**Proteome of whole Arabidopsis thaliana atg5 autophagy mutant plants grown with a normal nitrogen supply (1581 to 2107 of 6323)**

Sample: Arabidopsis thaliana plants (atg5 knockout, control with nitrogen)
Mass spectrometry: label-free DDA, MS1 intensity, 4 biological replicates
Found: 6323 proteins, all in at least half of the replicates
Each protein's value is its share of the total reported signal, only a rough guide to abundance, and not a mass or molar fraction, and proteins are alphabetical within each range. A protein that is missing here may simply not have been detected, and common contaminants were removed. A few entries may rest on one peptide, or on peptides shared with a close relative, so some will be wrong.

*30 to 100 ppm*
4CLL5, Peroxisomal OPC-8:0-CoA ligase 1
4CLL9, 4-coumarate--CoA ligase-like 9
AAC2, ADP,ATP carrier protein 2, mitochondrial
AAE5, Probable acyl-activating enzyme 5, peroxisomal
AAO1, Indole-3-acetaldehyde oxidase
AATP2, ADP,ATP carrier protein 2, chloroplastic
ABCC3, ABC transporter C family member 3
ABCF3, ABC transporter F family member 3
ABH1, Nuclear cap-binding protein subunit 1
ACBP4, Acyl-CoA-binding domain-containing protein 4
ACCT1, Acetyl-CoA acetyltransferase 1
ACP1, Acyl carrier protein 1, chloroplastic
ADT2, Arogenate dehydratase/prephenate dehydratase 2, chloroplastic
AGAL1, Alpha-galactosidase 1
AHASS2, Acetolactate synthase small subunit 2, chloroplastic
AK1, Aspartokinase 1, chloroplastic
AKR4C10, Aldo-keto reductase family 4 member C10
ALDH2B7, Aldehyde dehydrogenase family 2 member B7, mitochondrial
ALDH3F1, Aldehyde dehydrogenase family 3 member F1
AMY3, Alpha-amylase 3, chloroplastic
AP1M2, AP-1 complex subunit mu-2
ARP4, Actin-related protein 4
At1g01080, RNA-binding (RRM/RBD/RNP motifs) family protein
At1g01170, (thale cress) hypothetical protein
At1g04850, UBA domain-containing protein
At1g07080, At1g07080/F10K1_15
At1g09740, (thale cress) hypothetical protein
At1g10490, RNA cytidine acetyltransferase 1
At1g11360, UspA domain-containing protein
At1g12800, S1 domain-containing RBP
At1g14170, F7A19.25 protein
At1g14210, Uncharacterized protein
At1g16700, NADH dehydrogenase [ubiquinone] iron-sulfur protein 8-B, mitochondrial
AT1G17100.1, cytosolic heme (tetrapyrrole) binding protein 1, haem-binding protein 1
At1g17220, Translation initiation factor IF-2, chloroplastic
At1g22430, Alcohol dehydrogenase-like 1
At1g22440, Alcohol dehydrogenase-like 2
At1g23100, Protein groES
At1g24360, 3-oxoacyl-[acyl-carrier-protein] reductase, chloroplastic
At1g27030, 2-oxoadipate dioxygenase/decarboxylase
At1g27090, (thale cress) hypothetical protein
At1g28680, COUMARIN SYNTHASE
At1g29670, GDSL esterase/lipase At1g29670
AT1G29850.3[2], double-stranded DNA-binding family protein
At1g30470, SIT4 phosphatase-associated family protein
At1g33040, Nascent polypeptide-associated complex subunit alpha-like protein 5
AT1G36390.2, Chloroplast GrpE 2
At1g42960, Carboxyltransferase Interactor1
At1g44835, YbaK/aminoacyl-tRNA synthetase-associated domain-containing protein
AT1G48860.1, 5-enolpyruvylshikimate-3-phosphate synthase
At1g50920, Nucleolar GTP-binding protein 1
At1g51060, Probable histone H2A.1
At1g52730, Serine-threonine kinase receptor-associated protein
At1g54220, Dihydrolipoyllysine-residue acetyltransferase component 3 of pyruvate dehydrogenase complex, mitochondrial
At1g55090, Glutamine-dependent NAD(+) synthetase
At1g55890, Small ribosomal subunit protein mS78 (rPPR3a)
At1g56580, SMALLER WITH VARIABLE BRANCHES
At1g60070, AP-1 complex subunit gamma-2
At1g62600, Flavin-containing monooxygenase FMO GS-OX-like 4
At1g65270, ER membrane protein complex subunit 10
At1g65820, Glutathione S-transferase 3, mitochondrial
At1g66530, Arginine--tRNA ligase, cytoplasmic
At1g66680, AR401
At1g66800, NAD(P)-binding Rossmann-fold superfamily protein
AT1G67630.1, DNA polymerase alpha 2, EMBRYO DEFECTIVE 2814
At1g67680, Signal recognition particle subunit SRP72
AT1G70200.1, HIGH PHOTOSYNTHETIC EFFICIENCY 1
At1g70570, Anthranilate phosphoribosyltransferase
At1g76810, Translation initiation factor IF-2 like protein
At1g77550, At1g77550
At1g77710, Ubiquitin-fold modifier 1
At1g79990, Coatomer subunit beta'-1
At1g80270, Pentatricopeptide repeat-containing protein At1g80270, mitochondrial
At2g02050, NADH dehydrogenase [ubiquinone] 1 beta subcomplex subunit 7
At2g03510, Expressed protein
At2g04520, Eukaryotic translation initiation factor 4C
AT2G18740.1, PORCUPINE, Sm protein E1
At2g20280, Zinc finger CCCH domain-containing protein 21
At2g20690, Riboflavin synthase
At2g21160, Translocon-associated protein subunit alpha
At2g21270, ubiquitin fusion degradation 1
At2g21530, At2g21530
At2g22400, Uncharacterized protein At2g22400
At2g25280, Protein MEMO1
At2g25910, 3'-5' exonuclease domain-containing protein / K homology domain-containing protein / KH domain-containing protein
At2g26230, Uricase
At2g26780, ARM repeat superfamily protein
At2g27730, Uncharacterized protein At2g27730, mitochondrial
At2g30695, peptidylprolyl isomerase
At2g33255, Haloacid dehalogenase-like hydrolase domain-containing protein At2g33255
At2g33590, CCR(Cinnamoyl coA:NADP oxidoreductase)-like 1
At2g35010, Thioredoxin O1, mitochondrial
At2g35810, Ureidoglycolate hydrolase
At2g35920, DExH-box ATP-dependent RNA helicase DExH1
At2g37230, Large ribosomal subunit protein mL102 (rPPR5)
At2g37500, Arginine biosynthesis bifunctional protein ArgJ, chloroplastic
AT2G37970.1, haem-binding protein 2, cytosolic heme (tetrapyrrole) binding protein 2
At2g39670, Radical SAM superfamily protein
At2g42690, Phospholipase A1-IIdelta
At2g43610, Endochitinase At2g43610
At2g43945, Cysteine sulfinate desulfinase/cysteine desulfurase and related enzymes
At2g44760, Dihydroorotate dehydrogenase (DUF3598)
At2g44920, Thylakoid lumenal 15 kDa protein 1, chloroplastic
At2g46140, Desiccation-related protein At2g46140
At2g47380, Probable cytochrome c oxidase subunit 5C-1
At2g47970, NPL4-like protein 2
At3g02770, Putative 4-hydroxy-4-methyl-2-oxoglutarate aldolase 1
At3g02880, Probable inactive receptor kinase At3g02880
At3g03980, NADPH-dependent aldehyde reductase-like protein, chloroplastic
At3g04710, tetratricopeptide repeat 10
At3g05625, At3g05625
At3g06530, Uncharacterized protein At3g06530
At3g07230, Wound-induced basic protein
At3g07470, DUF538 family protein
AT3G07480.1, mitochondrial complex I ferredoxin
AT3G07720.1
At3g11930, UspA domain-containing protein
At3g12050, Uncharacterized protein At3g12050
AT3G12670.1, CTP synthase 2, embryo defective 2742
At3g13160, Small ribosomal subunit protein mS79 (rPPR3b)
AT3G14900.1, EMBRYO DEFECTIVE 3120
At3g15020, Malate dehydrogenase 2, mitochondrial
At3g15980, Coatomer subunit beta'-3
At3g17770, At3g17770
At3g20370, TRAF-like family protein
At3g20940, cytochrome P450, family 705, subfamily A, polypeptide 30
At3g21140, Pyridoxamine 5'-phosphate oxidase family protein
At3g23300, Probable methyltransferase PMT1
AT3G23570.2
AT3G28290.1
At3g29185, BIOGENESIS FACTOR REQUIRED FOR ATP SYNTHASE 1
At3g44330, Nicalin
At3g44610, AGCVIII kinase 1-12
At3g47000, Glycosyl hydrolase family protein
At3g47590, Alpha/beta-Hydrolases superfamily protein
AT3G48720.1, DEFICIENT IN CUTIN FERULATE
At3g51000, soluble epoxide hydrolase
At3g51130, PHAF1 protein At3g51130
At3g54440, beta-galactosidase
AT3G55200.1, spliceosome-associated protein 130 a, Arabidopsis thaliana spliceosome-associated protein 130 a
At3g56130, biotin/lipoyl attachment domain containing 1, BCCP-Like Protein 3
At3g59980, (thale cress) hypothetical protein
At3g60450, Phosphoglycerate mutase family protein
AT3G61820.1
At3g62310, Probable pre-mRNA-splicing factor ATP-dependent RNA helicase DEAH2
At4g01870, TolB protein-like protein
At4g02860, D-amino acid racemase2
At4g08520, Coatomer subunit zeta-3
AT4G10750.1
AT4G16060.1
AT4G16450.1
AT4G17100.1
At4g17560, Large ribosomal subunit protein bL19cz
AT4G17720.1, INVOLVED IN rRNA PROCESSING 3, BPA1-Like 1
At4g18440, Adenylosuccinate lyase
At4g18810, NAD(P)-binding Rossmann-fold superfamily protein
At4g21105, Cytochrome-c oxidase/ electron carrier
AT4G22010.1, SKU5 similar 4
At4g27585, stomatin-like protein 1
At4g29480, (thale cress) hypothetical protein
At4g29670, Thioredoxin-like 2-2, chloroplastic
At4g29680, Alkaline-phosphatase-like family protein
At4g29700, Uncharacterized protein
At4g30010, AT4g30010/F6G3_40
At4g30310, FGGY carbohydrate kinase domain-containing protein
At4g33360, farnesol dehydrogenase
At4g33720, Pathogenesis-related protein 1
At4g35850, Pentatricopeptide repeat-containing protein At4g35850, mitochondrial
At4g37210, NUCLEAR AUTOANTIGENIC SPERM PROTEIN
At4g38225, Glycerol kinase
AT4G38810.2, CALCIUM SENSOR
At4g39150, AT4g39150/T22F8_50
At5g01210, AT5g01210/F7J8_190
AT5G08060.1
AT5G08570.3
At5g10160, 3-hydroxyacyl-[acyl-carrier-protein] dehydratase
At5g10830, (thale cress) hypothetical protein
At5g11900, Translation machinery-associated protein 22
At5g13200, GEM-like protein 5
AT5G14030.1
At5g16210, AT5g16210/T21H19_130
AT5G16280.1
At5g20400, (thale cress) hypothetical protein
At5g20950, Beta-D-glucan exohydrolase-like protein
At5g21060, Homoserine dehydrogenase
At5g21105, L-ascorbate oxidase
At5g22120, Uncharacterized protein At5g22120
At5g27410, Branched-chain-amino-acid aminotransferase-like protein 2
AT5G35430.1
At5g45170, Haloacid dehalogenase-like hydrolase (HAD) superfamily protein
At5g47030, ATP synthase subunit delta', mitochondrial
At5g47890, NADH dehydrogenase [ubiquinone] 1 alpha subcomplex subunit 2
At5g48960, HAD-superfamily hydrolase, subfamily IG, 5'-nucleotidase
At5g51830, Probable fructokinase-7
At5g52580, TBC1 domain family member 15
At5g53140, Probable protein phosphatase 2C 76
At5g54750, Trafficking protein particle complex subunit
At5g57950, PDZ domain-containing protein
At5g61510, Probable quinone oxidoreductase
At5g61970, Signal recognition particle subunit SRP68
At5g64130, (thale cress) hypothetical protein
At5g64250, Uncharacterized protein
AT5G65760.1
ATG3, Autophagy-related protein 3
ATG8B, Autophagy-related protein 8b
ATG8F, Autophagy-related protein 8f
ATHX, Thioredoxin X, chloroplastic
atpF, ATP synthase subunit b, chloroplastic
B''ALPHA, Serine/threonine protein phosphatase 2A regulatory subunit B''alpha
BAM1, Beta-amylase 1, chloroplastic
BCA5, Beta carbonic anhydrase 5, chloroplastic
BCAT5, Branched-chain-amino-acid aminotransferase 5, chloroplastic
BGLU42, Beta-glucosidase 42
BOB1, Protein BOBBER 1
BOU, Mitochondrial carnitine/acylcarnitine carrier-like protein
BPA1, Binding partner of ACD11 1
BRO1, Vacuolar-sorting protein BRO1
BSD2, Protein BUNDLE SHEATH DEFECTIVE 2, chloroplastic
BSL2, Serine/threonine-protein phosphatase BSL2
BXL6, Probable beta-D-xylosidase 6
CAO, Signal recognition particle 43 kDa protein, chloroplastic
CAS1, Cycloartenol synthase
CAT1, Catalase-1
CATHB3, Cathepsin B-like protease 3
CBF5, H/ACA ribonucleoprotein complex subunit 4
CCD1, Carotenoid 9,10(9',10')-cleavage dioxygenase 1
CCR1, Cinnamoyl-CoA reductase 1
CDKA-1, Cyclin-dependent kinase A-1
CHI1, Chalcone--flavanone isomerase 1
CHY1, 3-hydroxyisobutyryl-CoA hydrolase 1
CKA4, Casein kinase II subunit alpha-4, chloroplastic
CLO, 110 kDa U5 small nuclear ribonucleoprotein component CLO
CLPP2, ATP-dependent Clp protease proteolytic subunit 2, mitochondrial
COX2, Cytochrome c oxidase subunit 2
COX5B-1, Cytochrome c oxidase subunit 5b-1, mitochondrial
COX6A, Cytochrome c oxidase subunit 6a, mitochondrial
CP31B, RNA-binding protein CP31B, chloroplastic
CPA, N-carbamoylputrescine amidase
CPK4, Calcium-dependent protein kinase 4
CPK5, Calcium-dependent protein kinase 5
CRA1, 12S seed storage protein CRA1
CRC, 12S seed storage protein CRC
CRT3, Calreticulin-3
CSE, Caffeoylshikimate esterase
CSI1, Protein CELLULOSE SYNTHASE INTERACTIVE 1
CSN1, COP9 signalosome complex subunit 1
CSN2, COP9 signalosome complex subunit 2
CSN5A, COP9 signalosome complex subunit 5a
CSY2, Citrate synthase 2, peroxisomal
CuAOzeta, Amine oxidase [copper-containing] zeta, peroxisomal
CUL1, Cullin-1
CURT1A, Protein CURVATURE THYLAKOID 1A, chloroplastic
CYCLASE2, Cyclase-like protein 2
CYP83A1, Cytochrome P450 83A1
CYP83B1, Cytochrome P450 83B1
CYP97B3, Cytochrome P450 97B3, chloroplastic
CYP98A3, Cytochrome P450 98A3
CYTB5-C, Cytochrome B5 isoform C
CYTB5-D, Cytochrome B5 isoform D
DEGP7, Protease Do-like 7
DHDPS2, 4-hydroxy-tetrahydrodipicolinate synthase 2, chloroplastic
DIR14, Dirigent protein 14
DJ1F, DJ-1 protein homolog F
DRG3, Developmentally-regulated G-protein 3
DRP3A, Dynamin-related protein 3A
DXS, 1-deoxy-D-xylulose-5-phosphate synthase, chloroplastic
ECHIA, Probable enoyl-CoA hydratase 1, peroxisomal
ECR, Very-long-chain enoyl-CoA reductase
EFTS, Elongation factor Ts, mitochondrial
EIF2A, Eukaryotic translation initiation factor 2 subunit alpha
EIF4B2, Eukaryotic translation initiation factor 4B2
EIF4G, Eukaryotic translation initiation factor 4G
ELF5A-3, Eukaryotic translation initiation factor 5A-3
EMB1796, Pentatricopeptide repeat-containing protein At3g49240, mitochondrial
EMB2761, Threonine--tRNA ligase, chloroplastic/mitochondrial 2
EPSIN1, Clathrin interactor EPSIN 1
ERD7, Protein EARLY-RESPONSIVE TO DEHYDRATION 7, chloroplastic
ERF1-1, Eukaryotic peptide chain release factor subunit 1-1
FAAH, Fatty acid amide hydrolase
FAP3, Fatty-acid-binding protein 3, chloroplastic
FBA5, Fructose-bisphosphate aldolase 5, cytosolic
FD3, Ferredoxin-3, chloroplastic
FDC1, Ferredoxin C 1, chloroplastic
FKBP13, Peptidyl-prolyl cis-trans isomerase FKBP13, chloroplastic
FKBP16-3, Peptidyl-prolyl cis-trans isomerase FKBP16-3, chloroplastic
FKFBP, 6-phosphofructo-2-kinase/fructose-2,6-bisphosphatase
FLA9, Fasciclin-like arabinogalactan protein 9
FLK, Flowering locus K homology domain
FMOGS-OX3, Flavin-containing monooxygenase FMO GS-OX3
FPGS1, Folylpolyglutamate synthase
FPS2, Farnesyl pyrophosphate synthase 2
FRO1, NADH dehydrogenase [ubiquinone] iron-sulfur protein 4, mitochondrial
FSD3, Superoxide dismutase [Fe] 3, chloroplastic
FTA, Protein farnesyltransferase/geranylgeranyltransferase type-1 subunit alpha
FTRA2, Ferredoxin-thioredoxin reductase subunit A2, chloroplastic
FTRC, Ferredoxin-thioredoxin reductase catalytic chain, chloroplastic
FTSZ1, Cell division protein FtsZ homolog 1, chloroplastic
FTSZ2-1, Cell division protein FtsZ homolog 2-1, chloroplastic
GAMMA-ADR, AP-1 complex subunit gamma-1
GAMMACAL1, Gamma carbonic anhydrase-like 1, mitochondrial
GATA, Glutamyl-tRNA(Gln) amidotransferase subunit A, chloroplastic/mitochondrial
GC5, Golgin candidate 5
GDPDL1, Glycerophosphodiester phosphodiesterase GDPDL1
GER2, Putative GDP-L-fucose synthase 2
GGAT2, Glutamate--glyoxylate aminotransferase 2
GL2, Homeobox-leucine zipper protein GLABRA 2
GLCNAC1PUT2, UDP-N-acetylglucosamine diphosphorylase 2
GLDH, L-galactono-1,4-lactone dehydrogenase, mitochondrial
GRF7, 14-3-3-like protein GF14 nu
GRH1, GRR1-like protein 1
GRXC4, Glutaredoxin-C4
GRXS12, Monothiol glutaredoxin-S12, chloroplastic
GRXS14, Monothiol glutaredoxin-S14, chloroplastic
GSTU16, Glutathione S-transferase U16
GSTU17, Glutathione S-transferase U17
HAT, Zinc finger BED domain-containing protein DAYSLEEPER
HDT1, Histone deacetylase HDT1
HGO, Homogentisate 1,2-dioxygenase
HHL1, Protein HHL1, chloroplastic
HISN1B, ATP phosphoribosyltransferase 2, chloroplastic
HISN2, Histidine biosynthesis bifunctional protein hisIE, chloroplastic
HSP90-3, Heat shock protein 90-3
I-2, Protein phosphatase inhibitor 2
IDH2, Isocitrate dehydrogenase [NAD] regulatory subunit 2, mitochondrial
IF3-2, Translation initiation factor IF3-2, chloroplastic
ILL4, IAA-amino acid hydrolase ILR1-like 4
IMPA4, Importin subunit alpha-4
IMPL1, Phosphatase IMPL1, chloroplastic
INVE, Alkaline/neutral invertase E, chloroplastic
ISPE, 4-diphosphocytidyl-2-C-methyl-D-erythritol kinase, chloroplastic
ISPF, 2-C-methyl-D-erythritol 2,4-cyclodiphosphate synthase, chloroplastic
ITPK4, Inositol 1,3,4-trisphosphate 5/6-kinase 4
JAR1, Jasmonoyl--L-amino acid synthetase JAR1
JMJ30, Lysine-specific demethylase JMJ30
KTI5, Kunitz trypsin inhibitor 5
LA1, La protein 1
LECRK91, L-type lectin-domain containing receptor kinase IX.1
LGALDH, L-galactose dehydrogenase
LHCA1, Chlorophyll a-b binding protein 6, chloroplastic
LHCB2.2, Chlorophyll a-b binding protein 2.2, chloroplastic
LIF2, Heterogeneous nuclear ribonucleoprotein Q
LOG8, Cytokinin riboside 5'-monophosphate phosphoribohydrolase LOG8
LPA3, Protein LPA3
LSM2, Sm-like protein LSM2
LSM3B, Sm-like protein LSM3B
LSM4, Sm-like protein LSM4
LSMT-L, [Fructose-bisphosphate aldolase]-lysine N-methyltransferase, chloroplastic
LTD, Protein LHCP TRANSLOCATION DEFECT
LYSA1, Diaminopimelate decarboxylase 1, chloroplastic
MAGO, Protein mago nashi homolog
MAM3, Methylthioalkylmalate synthase 3, chloroplastic
MDAR4, Monodehydroascorbate reductase 4, peroxisomal
MES10, Methylesterase 10
MES3, Methylesterase 3
MKK2, Mitogen-activated protein kinase kinase 2
MPC4, Mitochondrial pyruvate carrier 4
MPK4, Mitogen-activated protein kinase 4
MRSA2, Peptide methionine sulfoxide reductase A2
MSBP1, Membrane steroid-binding protein 1
MT-CYB, Cytochrome b
MURE, UDP-N-acetylmuramoyl-L-alanyl-D-glutamate--2,6-diaminopimelate ligase MurE homolog, chloroplastic
MYB52, Transcription factor MYB52
NAA10, N-terminal acetyltransferase A complex catalytic subunit NAA10
NADP-ME4, NADP-dependent malic enzyme 4, chloroplastic
NAPRT1, Nicotinate phosphoribosyltransferase 1
NBP35, Cytosolic Fe-S cluster assembly factor NBP35
NFS2, Cysteine desulfurase 1, chloroplastic
NMT3, Phosphoethanolamine N-methyltransferase 3
NRPB3, DNA-directed RNA polymerases II, IV and V subunit 3
NSP3, Thiohydroximate-O-sulfate sulfur/sulfate-lyase (nitrile-forming) NSP3
NSP5, Thiohydroximate-O-sulfate sulfur/sulfate-lyase (nitrile-forming) NSP5
NUDT14, Nudix hydrolase 14, chloroplastic
OEP163, Outer envelope pore protein 16-3, chloroplastic/mitochondrial
OMR1, Threonine dehydratase biosynthetic, chloroplastic
OPR1, 12-oxophytodienoate reductase 1
OSCA3.1, Hyperosmolality-gated Ca2+ permeable channel 3.1
OST1A, Dolichyl-diphosphooligosaccharide--protein glycosyltransferase subunit 1A
OTU2, OVARIAN TUMOR DOMAIN-containing deubiquitinating enzyme 2
OVA1, Methionine--tRNA ligase, chloroplastic/mitochondrial
OVA4, Tryptophan--tRNA ligase, chloroplastic/mitochondrial
OVA7, Serine--tRNA ligase, chloroplastic/mitochondrial
PA200, Proteasome activator subunit 4
PAD1, Proteasome subunit alpha type-7-A
PAL1, Phenylalanine ammonia-lyase 1
PAP10, Purple acid phosphatase 10
PAP6, Plastid-lipid-associated protein 6, chloroplastic
PBD1, Proteasome subunit beta type-2-A
PDX11, Pyridoxal 5'-phosphate synthase subunit PDX1.1
petA, Cytochrome f
PETE, Plastocyanin minor isoform, chloroplastic
PFD2, Prefoldin subunit 2
PFD5, Prefoldin subunit 5
PFD6, Prefoldin subunit 6
PIP2-2, Aquaporin PIP2-2
PIP2-4, Probable aquaporin PIP2-4
PIRL9, Plant intracellular Ras-group-related LRR protein 9
PME18, Pectinesterase/pectinesterase inhibitor 18
PME3, Pectinesterase/pectinesterase inhibitor 3
PP2AB2, Serine/threonine protein phosphatase 2A 55 kDa regulatory subunit B beta isoform
PPA2, Soluble inorganic pyrophosphatase 2
PPD5, PsbP domain-containing protein 5, chloroplastic
PPI1, Proton pump-interactor 1
PPOX1, Pyridoxine/pyridoxamine 5'-phosphate oxidase 1, chloroplastic
PRA1D, PRA1 family protein D
PRFB1, Peptide chain release factor PrfB1, chloroplastic
PRMT10, Protein arginine N-methyltransferase PRMT10
PRMT13, Probable histone-arginine methyltransferase 1.3
PROC1, Pyrroline-5-carboxylate reductase
PSAE2, Photosystem I reaction center subunit IV B, chloroplastic
PSAL, Photosystem I reaction center subunit XI, chloroplastic
PSB28, Photosystem II reaction center PSB28 protein, chloroplastic
psbE, Cytochrome b559 subunit alpha
PSBR, Photosystem II 10 kDa polypeptide, chloroplastic
PSBS, Photosystem II 22 kDa protein, chloroplastic
PSL4, Glucosidase 2 subunit beta
PSP, Phosphoserine phosphatase, chloroplastic
PSRP5, Large ribosomal subunit protein cL37
PSRP6, Large ribosomal subunit protein cL38
PTAC10, Protein PLASTID TRANSCRIPTIONALLY ACTIVE 10
PTAC14, Protein PLASTID TRANSCRIPTIONALLY ACTIVE 14
PTAC2, Pentatricopeptide repeat-containing protein At1g74850, chloroplastic
PYD2, Dihydropyrimidinase
PYL2, Abscisic acid receptor PYL2
PYRD, Riboflavin biosynthesis protein PYRD, chloroplastic
QCR6-1, Cytochrome b-c1 complex subunit 6-1, mitochondrial
QCR9, Cytochrome b-c1 complex subunit 9, mitochondrial
RABE1C, Ras-related protein RABE1c
RAD23C, Ubiquitin receptor RAD23c
RANBP1B, Ran-binding protein 1 homolog b
RBP45A, Polyadenylate-binding protein RBP45A
RBSK, Ribokinase
RD21B, Probable cysteine protease RD21B
RER4, Protein RETICULATA-RELATED 4, chloroplastic
RFS5, Probable galactinol--sucrose galactosyltransferase 5
RGGB, RGG repeats nuclear RNA binding protein B
RGLG4, E3 ubiquitin-protein ligase RGLG4
RH50, DEAD-box ATP-dependent RNA helicase 50
RH8, DEAD-box ATP-dependent RNA helicase 8
RIBA1, Bifunctional riboflavin biosynthesis protein RIBA 1, chloroplastic
RIBA3, Monofunctional riboflavin biosynthesis protein RIBA 3, chloroplastic
RP1, Pyruvate, phosphate dikinase regulatory protein 1, chloroplastic
RPL10AC, Large ribosomal subunit protein uL1x
RPL19B, Large ribosomal subunit protein eL19z
RPL27B, Large ribosomal subunit protein eL27y
RPL31A, Large ribosomal subunit protein eL31z
rpl32, Large ribosomal subunit protein bL32c
RPL34B, Large ribosomal subunit protein eL34y
RPL34C, Large ribosomal subunit protein eL34x
RPL35AB, Large ribosomal subunit protein eL33z
RPL35AC, Large ribosomal subunit protein eL33y
rpl36, Large ribosomal subunit protein bL36c
RPL5B, Large ribosomal subunit protein uL18y
RPL9D, Large ribosomal subunit protein uL6x
RPN13, 26S proteasome regulatory subunit RPN13
RPN1B, 26S proteasome non-ATPase regulatory subunit 2 homolog B
RPN2B, 26S proteasome non-ATPase regulatory subunit 1 homolog B
RPN9B, 26S proteasome non-ATPase regulatory subunit 13 homolog B
rpoB, DNA-directed RNA polymerase subunit beta
rpoC2, DNA-directed RNA polymerase subunit beta''
rps12-A, Small ribosomal subunit protein uS12cz/uS12cy
RPS13B, Small ribosomal subunit protein uS15y
rps14, Small ribosomal subunit protein uS14c
RPS14C, Small ribosomal subunit protein uS11x
RPS21B, Small ribosomal subunit protein eS21z
RPS21C, Small ribosomal subunit protein eS21y
RPS5A, Small ribosomal subunit protein uS7z
RTNLB3, Reticulon-like protein B3
RUB1, Ubiquitin-NEDD8-like protein RUB1
SAC9, Probable phosphoinositide phosphatase SAC9
SAT3, Serine acetyltransferase 3, mitochondrial
SBP3, Selenium-binding protein 3
SBT1.4, Subtilisin-like protease SBT1.4
SCPL50, Serine carboxypeptidase-like 50
SDH5, Succinate dehydrogenase subunit 5, mitochondrial
SDR1, (+)-neomenthol dehydrogenase
SEC13A, Protein transport protein SEC13 homolog A
SEC23B, Protein transport protein SEC23 B
SEC24C, Protein transport protein SEC24 C
SEC6, Exocyst complex component SEC6
SECA1, Protein translocase subunit SECA1, chloroplastic
SKD1, Protein SUPPRESSOR OF K(+) TRANSPORT GROWTH DEFECT 1
SKL2, Probable inactive shikimate kinase like 2, chloroplastic
SLY1, SEC1 family transport protein SLY1
SMT1, Cycloartenol-C-24-methyltransferase
SNF4, Sucrose nonfermenting 4-like protein
SOT12, Cytosolic sulfotransferase 12
SPK1, Guanine nucleotide exchange factor SPIKE 1
SPMS, Spermine synthase
SPP, Stromal processing peptidase, chloroplastic
SR34A, Serine/arginine-rich splicing factor SR34A
SRK2B, Serine/threonine-protein kinase SRK2B
SS1, Starch synthase 1, chloroplastic/amyloplastic
SSU2, 3-isopropylmalate dehydratase small subunit 2
STR4, Rhodanese-like domain-containing protein 4, chloroplastic
SWEETIE, Protein SWEETIE
SYCO, Cysteine--tRNA ligase, chloroplastic/mitochondrial
SYT1, Synaptotagmin-1
TFCA, Tubulin-folding cofactor A
TIC22, Protein TIC 22, chloroplastic
TIL, Temperature-induced lipocalin-1
TMN3, Transmembrane 9 superfamily member 3
TOM40-1, Mitochondrial import receptor subunit TOM40-1
TPS5, Alpha,alpha-trehalose-phosphate synthase [UDP-forming] 5
TPT, Triose phosphate/phosphate translocator TPT, chloroplastic
TRE1, Trehalase
TUBA6, Tubulin alpha-6 chain
UCH2, Ubiquitin carboxyl-terminal hydrolase 2
UCRY, Cytochrome b-c1 complex subunit 10, mitochondrial
UEV1D, Ubiquitin-conjugating enzyme E2 variant 1D
UGT71C3, UDP-glycosyltransferase 71C3
UGT72E1, UDP-glycosyltransferase 72E1
UGT73C3, UDP-glycosyltransferase 73C3
UGT76B1, UDP-glycosyltransferase 76B1
UGT85A1, UDP-glycosyltransferase 85A1
UKL3, Uridine kinase-like protein 3
USP, UDP-sugar pyrophosphorylase
VAC14, Protein VAC14 homolog
VAMP714, Vesicle-associated membrane protein 714
VIP1, Inositol hexakisphosphate and diphosphoinositol-pentakisphosphate kinase VIP1
VPS29, Vacuolar protein sorting-associated protein 29
VPS32.2, Vacuolar protein sorting-associated protein 32 homolog 2
WCRKC2, Thioredoxin-like 3-2, chloroplastic
WHY3, Single-stranded DNA-binding protein WHY3, chloroplastic
WPP2, WPP domain-containing protein 2
XDH1, Xanthine dehydrogenase 1
XTH24, Xyloglucan endotransglucosylase/hydrolase protein 24
YKT61, VAMP-like protein YKT61